Title: Homo sapiens TMEM43 (Transmembrane protein 43) (entries 1 to 290 of 1161)

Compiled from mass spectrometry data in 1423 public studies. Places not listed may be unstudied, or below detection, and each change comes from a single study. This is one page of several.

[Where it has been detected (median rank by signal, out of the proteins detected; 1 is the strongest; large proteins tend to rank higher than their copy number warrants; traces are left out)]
appendix: #110 of 2000 (1 study)
temporal artery: #170 of 4200 (1 study)
bile duct: #180 of 4600 (1 study)
NUGC-4 cells: #160 of 2300 (1 study)
SCaBER cells: #240 of 5400 (1 study)
fibroblasts (Homo sapiens with Human betaherpesvirus 5): #280 of 6900 (1 study)
skin tumor: #300 of 6500 (1 study)
amnion: #170 of 2100 (1 study)
cultured adipocytes: #300 of 6000 (1 study)
thoracic aorta: #320 of 6800 (1 study)
hTERT-BJ-5ta fibroblasts: #200 of 2300 (1 study)
muscle-tendon tissue: #220 of 3000 (1 study)
PEO1 cells: #330 of 6300 (1 study)
HFE145 cells: #210 of 2400 (1 study)
astrocytes (Homo sapiens with Human immunodeficiency virus 1 with Severe acute respiratory syndrome coronavirus 2): #340 of 5600 (1 study)
HFF-1 cells (Homo sapiens with Human betaherpesvirus 5): #320 of 5100 (1 study)
OV231 cells: #400 of 7200 (1 study)
occipital artery: #300 of 4200 (1 study)
internal thoracic artery endothelial cells: #260 of 3000 (1 study)
articular chondrocytes: #300 of 4000 (2 studies, 210 to 400)
epithelial cells: #260 of 2900 (1 study)
synovial fibroblasts: #270 of 3200 (2 studies, 100 to 440)
lung microvascular endothelial cells: #330 of 4600 (1 study)
organotypic epidermis: #400 of 6700 (1 study)
AML blasts: #370 of 5800 (2 studies, 230 to 520)
intestinal organoid monolayers (Homo sapiens with microbial community): #390 of 6300 (1 study)
astrocytes (Homo sapiens with Severe acute respiratory syndrome coronavirus 2): #370 of 5600 (1 study)
proximal tubular epithelial cells: #400 of 6400 (1 study)
RH36 cells: #320 of 4300 (1 study)
1411H cells: #230 of 2100 (1 study)
1321N1 cells: #520 of 11000 (1 study)
3D bone model: #290 of 3300 (1 study)
N/TERT-1 keratinocytes: #420 of 6900 (1 study)
Tig120 fibroblasts: #300 of 3500 (1 study)
valve interstitial cells: #450 of 7600 (1 study)
olfactory neuroepithelial cells: #280 of 2900 (1 study)
MFM223 and MDA-MB-231 cells: #440 of 6900 (1 study)
pericytes: #420 of 6500 (1 study)
adipocytes: #320 of 3700 (2 studies, 190 to 460)
bone marrow mesenchymal stromal cells: #370 of 4800 (2 studies, 270 to 470)
dermis: #270 of 2500 (2 studies, 240 to 300)
C-28/I2 cells: #330 of 3800 (1 study)
Mast97 cells: #510 of 8700 (1 study)
limbal epithelial stem cells: #360 of 4100 (1 study)
BT-549 cells: #470 of 7000 (3 studies, 150 to 1500)
glioma stem cells: #470 of 7000 (3 studies, 420 to 960)
mitral valve: #310 of 3000 (1 study)
HCCLM3 cells: #430 of 5800 (1 study)
SNU-387 cells: #450 of 6300 (2 studies, 400 to 500)
NCH82 cells: #300 of 2600 (1 study)
myospheres: #290 of 2500 (1 study)
placenta barrier model: #500 of 7000 (1 study)
fibroblasts: #450 of 5700 (6 studies, 330 to 1200)
dermal fibroblasts: #440 of 5300 (10 studies, middle half 310 to 720)
EA.hy926 cells: #530 of 7900 (2 studies, 310 to 750)
HCT-15 cells: #440 of 5400 (1 study)
hepatic stellate cells: #490 of 6400 (1 study)
blood outgrowth endothelial cells: #560 of 8300 (1 study)
brown adipocytes: #340 of 3100 (1 study)
cancer-associated fibroblasts: #510 of 6700 (2 studies, 450 to 570)
iPSC-derived astrocytes: #510 of 6800 (4 studies, 97 to 670)
PSN1 cells: #600 of 8900 (1 study)
cholangiocytes: #550 of 7500 (1 study)
coronary artery smooth muscle cells: #380 of 3600 (2 studies, 310 to 450)
KCNR cells: #600 of 8700 (1 study)
medulloblastoma tumor: #590 of 8300 (1 study)
pericytes (Homo sapiens with Human immunodeficiency virus 1 with Severe acute respiratory syndrome coronavirus 2): #530 of 6500 (1 study)
MAST109 cells: #620 of 8700 (1 study)
acute myeloid leukemia cells: #440 of 4300 (1 study)
placental villi (Homo sapiens with Zika virus): #380 of 3200 (1 study)
nasal mucosa: #430 of 4000 (1 study)
skin fibroblasts: #430 of 4100 (9 studies, middle half 320 to 1000)
GAMG cells: #580 of 7000 (2 studies, 420 to 730)
bronchoalveolar lavage fluid: #470 of 4600 (1 study)
gastric tumor stroma: #280 of 1500 (1 study)
iPSC-derived endothelial cells: #580 of 6700 (1 study)
NCI-H1975 cells: #530 of 5500 (2 studies, 500 to 550)
ovary: #430 of 3600 (2 studies, 170 to 690)
tumor pericytes: #530 of 5600 (1 study)
peripheral blood leukocytes: #460 of 4100 (1 study)
urothelial tumoroids: #440 of 3800 (1 study)
pericytes (Homo sapiens with Severe acute respiratory syndrome coronavirus 2): #580 of 6500 (1 study)
placental villi: #420 of 3200 (1 study)
meibomian gland carcinoma cells: #450 of 3800 (1 study)
endothelial cells: #480 of 4300 (1 study)
H226 cells: #410 of 3100 (1 study)
liver endothelial cells: #680 of 8400 (1 study)
urothelial tumor cells: #450 of 3700 (1 study)
HFF-1 cells: #510 of 4700 (4 studies, 320 to 660)
BLM cells: #660 of 7700 (1 study)
LX-2 cells: #640 of 7300 (2 studies, 300 to 980)
RD cells: #660 of 7700 (2 studies, 470 to 860)
NB1 cells: #690 of 8300 (2 studies, 660 to 720)
craniopharyngioma: #450 of 3600 (1 study)
monocyte-derived mature dendritic cells: #470 of 3900 (1 study)
endothelial colony forming cells: #700 of 8300 (1 study)
osteoblasts: #640 of 7100 (1 study)
bronchial epithelial cells (Homo sapiens with Severe acute respiratory syndrome-related coronavirus): #560 of 5400 (1 study)
medulloblastoma: #670 of 7700 (2 studies, 570 to 770)
mature monocyte-derived dendritic cells (Homo sapiens with human herpesvirus 1): #470 of 3800 (1 study)
MKN45 cells: #380 of 2400 (1 study)
differentiated neurons: #440 of 3200 (1 study)
synovial membrane: #650 of 7000 (1 study)
infrarenal aorta: #380 of 2300 (1 study)
monocyte-derived mature dendritic cells (Homo sapiens with Human alphaherpesvirus 1): #490 of 3900 (1 study)
H4 cells: #570 of 5100 (1 study)
glioblastoma stem cells: #430 of 2900 (2 studies, 220 to 640)
peripheral blood AML blasts: #590 of 5500 (1 study)
cartilage: #200 of 620 (1 study)
skeletal muscle myotubes: #470 of 3400 (2 studies, 370 to 570)
cardiac fibroblasts: #450 of 3200 (2 studies, 430 to 480)
peripheral blood leukemia cells: #600 of 5600 (3 studies, 530 to 600)
SK-MEL-28 cells: #670 of 7000 (2 studies, 670 to 680)
KYSE-270 cells: #740 of 8300 (1 study)
dermal microvascular endothelial cells: #660 of 6700 (2 studies, 490 to 840)
hCMEC/D3 cells: #600 of 5500 (2 studies, 520 to 680)
WI-38 cells: #410 of 2500 (1 study)
hippocampal graft (Homo sapiens with Mus musculus): #720 of 7600 (1 study)
bladder cancer cell lines: #580 of 4900 (1 study)
epidermal keratinocytes: #460 of 2900 (3 studies, 180 to 900)
Huh7 cells (Homo sapiens with MERS coronavirus): #700 of 6900 (1 study)
bronchial epithelial cells (Homo sapiens with Severe acute respiratory syndrome coronavirus 2): #620 of 5400 (1 study)
neuroepithelial stem cells: #490 of 3200 (1 study)
meningioma: #400 of 2100 (1 study)
meninges: #480 of 3100 (1 study)
HFF-1 cells (Homo sapiens with Monkeypox virus): #480 of 3000 (1 study)
cervical squamous cell carcinoma cells: #700 of 6300 (1 study)
bone marrow mesenchymal stem cells: #560 of 4000 (3 studies, 340 to 1300)
mesangial cells: #730 of 6800 (1 study)
skin mast cells: #480 of 2900 (1 study)
brain microvascular endothelial cells: #620 of 4900 (5 studies, 500 to 720)
Calu-3 cells: #770 of 7400 (2 studies, 600 to 930)
myotubes: #450 of 2500 (3 studies, 450 to 660)
cardiac endothelial cells: #820 of 8400 (1 study)
CuFi-5 cells: #540 of 3700 (1 study)
thyroid gland: #580 of 4100 (2 studies, 240 to 920)
U-87 MG cells: #650 of 5200 (4 studies, 380 to 1500)
visceral adipose tissue: #430 of 2300 (3 studies, 320 to 1100)
carotid atherosclerotic plaque: #500 of 3000 (2 studies, 330 to 680)
ReN-derived astrocytes: #440 of 2300 (1 study)
pancreatic stellate cells: #600 of 4200 (1 study)
leukemic stem/progenitor cells: #820 of 7800 (1 study)
OVCAR-3 cells: #860 of 8700 (2 studies, 620 to 1100)
iPSC-derived astrocytes (Homo sapiens with JC polyomavirus): #800 of 7600 (1 study)
HFFF2 cells: #760 of 6700 (1 study)
kidney tubular epithelial cells: #890 of 9200 (1 study)
cultured cancer cells: #850 of 8300 (1 study)
adrenal gland: #740 of 6300 (3 studies, 400 to 1100)
mature monocyte-derived dendritic cells: #580 of 3800 (1 study)
MM6 cells: #720 of 5900 (1 study)
HSMM-C3 cells: #600 of 4100 (1 study)
keratinocytes: #600 of 4100 (6 studies, 440 to 1900)
monocyte-derived mature dendritic cells (Homo sapiens with Human alphaherpesvirus 2): #590 of 3900 (1 study)
HFF cells infected with parasites (Toxoplasma gondii with Homo sapiens): #600 of 4000 (1 study)
MCF7 and T47D cells: #810 of 7400 (1 study)
SU.86.86 cells: #850 of 7900 (1 study)
IMR-90 cells: #830 of 7500 (1 study)
DKFZ-BT66 cells: #730 of 5700 (1 study)
H1975 cells: #530 of 3000 (1 study)
olfactory mucosa: #560 of 3300 (1 study)
Huh7 cells (Homo sapiens with SARS coronavirus): #780 of 6500 (1 study)
pelvis: #720 of 5400 (1 study)
kidney endothelial cells: #900 of 8500 (1 study)
dermal lymphatic endothelial cells: #670 of 4600 (1 study)
breast cell lines: #480 of 2300 (1 study)
chronic lymphocytic leukemia cells: #610 of 3800 (3 studies, 570 to 990)
SF188 cells: #520 of 2800 (1 study)
liver sinusoidal endothelial cells: #820 of 6800 (1 study)
cortical organoids: #690 of 4900 (4 studies, 620 to 1700)
LS1034 cells: #880 of 7900 (1 study)
metastatic pancreatic ductal adenocarcinoma tumor: #830 of 7000 (1 study)
mature monocyte-derived dendritic cells (Homo sapiens with human herpesvirus 2): #620 of 3800 (1 study)
skin organoid epidermis: #840 of 7100 (1 study)
gingival fibroblasts (Homo sapiens with Human alphaherpesvirus 1): #720 of 5200 (1 study)
TIG-3 cells: #820 of 6700 (1 study)
adrenal medulla: #500 of 2400 (1 study)
LS174T cells: #780 of 6000 (1 study)
lung tumor: #690 of 4700 (5 studies, 490 to 870)
MCF7-TR cells: #560 of 3100 (1 study)
QH cells: #600 of 3500 (1 study)
peripheral blood mononuclear cells: #780 of 5900 (5 studies, 640 to 1200)
amniotic fluid cells: #530 of 2700 (1 study)
H441 cells: #880 of 7600 (3 studies, 270 to 1300)
HaCaT cells: #710 of 4900 (6 studies, 320 to 2400)
HBLAK cells: #500 of 2400 (1 study)
mobilized peripheral blood CD34+ cells: #930 of 8300 (1 study)
skin: #440 of 1900 (14 studies, middle half 400 to 530)
RD cells (Homo sapiens with Enterovirus A71): #520 of 2600 (1 study)
cytotrophoblast progenitor cells: #550 of 2900 (1 study)
trophectoderm stem cells: #560 of 3000 (1 study)
pluripotent stem cell-derived neurons: #660 of 4100 (1 study)
CD34+ bone marrow cells: #660 of 4100 (1 study)
monocytes (Homo sapiens with Zika virus): #560 of 2800 (1 study)
CD8+ T cell clones: #560 of 2800 (1 study)
LGG275 astrocytoma cells: #760 of 5300 (1 study)
adipose tissue mast cells: #570 of 3000 (1 study)
urinary bladder: #580 of 3100 (2 studies, 330 to 830)
prostate cancer cells: #880 of 7100 (3 studies, 520 to 1500)
OECM-1 cells: #860 of 6700 (1 study)
SK-MEL-147 cells: #940 of 8000 (1 study)
iPSC-derived cardiac cells: #880 of 6800 (1 study)
astrocytes: #670 of 4000 (3 studies, 310 to 1200)
RCC4 cells: #840 of 6300 (1 study)
brain endothelial cells: #980 of 8500 (1 study)
ARPE-19 cells: #860 of 6600 (2 studies, 820 to 900)
brain organoids (Homo sapiens with Oropouche virus): #770 of 5200 (1 study)
T24 cells: #850 of 6400 (2 studies, 700 to 1000)
aortic valve: #660 of 3800 (1 study)
coronary artery endothelial cells: #670 of 3900 (2 studies, 330 to 1000)
pancreatic tumor: #770 of 5100 (4 studies, 760 to 2300)
lentoid bodies: #1000 of 8700 (1 study)
NCI-H1650 cells: #630 of 3300 (1 study)
JHOC-5 cells: #910 of 6900 (2 studies, 810 to 1000)
KGN cells: #700 of 4100 (3 studies, 600 to 760)
chorionic villi: #370 of 1100 (2 studies, 200 to 550)
bone marrow stromal cells: #580 of 2800 (2 studies, 490 to 680)
skull: #720 of 4200 (2 studies, 610 to 820)
WPMY-1 cells: #610 of 3100 (1 study)
T-REx-293 cells: #930 of 7100 (2 studies, 900 to 970)
BT40 cells: #760 of 4600 (1 study)
foreskin fibroblasts: #610 of 3000 (3 studies, 400 to 680)
HUVEC: #860 of 6000 (7 studies, 280 to 1800)
lung fibroblasts on scaffold: #220 of 390 (1 study)
BPH1 cells: #440 of 1600 (1 study)
bronchial epithelial cells: #680 of 3700 (3 studies, 550 to 1000)
Huh7 cells: #940 of 7000 (12 studies, middle half 720 to 1100)
SK-N-SH cells (Homo sapiens with West Nile virus): #640 of 3200 (1 study)
cerebral organoids: #800 of 5100 (8 studies, middle half 650 to 1200)
NCI-H838 cells: #630 of 3100 (1 study)
uterosacral ligament: #340 of 870 (1 study)
sonicate fluid: #590 of 2700 (1 study)
MCF10A cells: #760 of 4500 (10 studies, middle half 580 to 1000)
LPS141 cells: #930 of 6600 (1 study)
Calu-3 cells (Homo sapiens with Severe acute respiratory syndrome coronavirus 2): #980 of 7400 (4 studies, 800 to 1400)
melanoma: #980 of 7300 (3 studies, 890 to 3000)
bone marrow: #720 of 3800 (2 studies, 470 to 960)
testicular peritubular cells: #580 of 2600 (2 studies, 460 to 710)
gastric cancer cell lines: #1000 of 7500 (1 study)
OKF6/TERT1 cells: #740 of 4100 (1 study)
teratoma: #680 of 3400 (1 study)
umbilical artery: #260 of 500 (1 study)
ME-1 cells: #880 of 5800 (1 study)
HT-1080 cells: #830 of 5000 (5 studies, 610 to 1000)
CD4+CCR6+ T cells: #830 of 5000 (1 study)
colon submucosa/wall: #640 of 3000 (1 study)
iPSC-derived neuronal cells: #1000 of 7600 (1 study)
CD8+ T cells: #600 of 2600 (3 studies, 550 to 1300)
iPSC-derived myoblasts: #890 of 5700 (1 study)
SW1463 cells: #1100 of 8600 (1 study)
LS180 cells: #1200 of 11000 (1 study)
femoral artery: #720 of 3600 (1 study)
myoblasts (Homo sapiens with Zika virus): #680 of 3300 (1 study)
umbilical vein endothelial cells: #870 of 5400 (5 studies, 630 to 960)
SK-N-SH cells: #690 of 3300 (1 study)
lung endothelial cells: #1100 of 8500 (1 study)
ovarian tumor: #1000 of 7300 (3 studies, 940 to 1100)
decidua: #520 of 1900 (1 study)
Huh7 cells (Homo sapiens with Severe acute respiratory syndrome coronavirus 2): #1000 of 7600 (1 study)
BEAS-2B cells: #860 of 5100 (2 studies, 680 to 1000)
PC-3 cells: #920 of 5800 (10 studies, middle half 760 to 980)
granulosa cells: #770 of 4000 (4 studies, 610 to 1000)
MEG-01 cells: #1000 of 7300 (2 studies, 630 to 1500)
oral squamous cell carcinoma: #820 of 4600 (1 study)
lung adenocarcinoma cells: #1000 of 7100 (2 studies, 850 to 1200)
MV4-11 cells: #980 of 6300 (6 studies, 840 to 1400)
Mono-Mac-6 cells: #950 of 6000 (1 study)
aortic endothelial cells: #960 of 6100 (2 studies, 850 to 1100)
colorectal cancer organoids: #970 of 6200 (3 studies, 830 to 2000)
mammary gland: #380 of 950 (1 study)
ovarian carcinoma: #820 of 4400 (1 study)
neural stem cells: #1100 of 8400 (2 studies, 700 to 1600)
fibroblastic foci: #560 of 2000 (2 studies, 500 to 610)
patient-derived glioblastoma cells: #800 of 4100 (1 study)
pancreatic stroma: #560 of 2000 (1 study)
SaOS-2 cells: #920 of 5400 (2 studies, 780 to 1100)
iPSC-derived midbrain dopaminergic neurons: #1000 of 6800 (2 studies, 920 to 1100)
subcutaneous adipose tissue: #700 of 3100 (4 studies, 200 to 990)
exocrine pancreas parenchyma: #620 of 2500 (1 study)
EOL-1 cells: #960 of 5900 (1 study)
MEL202 R625G-DEG cells: #1100 of 7900 (1 study)
SiHa cells (Homo sapiens with Human papillomavirus type 16): #790 of 3900 (1 study)
SW1710 cells: #630 of 2500 (1 study)
2-cell embryo: #980 of 6100 (1 study)
AC16 cells: #1000 of 6500 (2 studies, 990 to 1000)
MNT-1 cells: #960 of 5800 (2 studies, 880 to 1000)
H1299 cells: #1100 of 7300 (3 studies, 670 to 1800)
Capan-2 cells: #890 of 4900 (1 study)
regulatory T cells: #710 of 3100 (1 study)
melanoma tumor: #670 of 2700 (1 study)
anterior lens capsule: #950 of 5500 (1 study)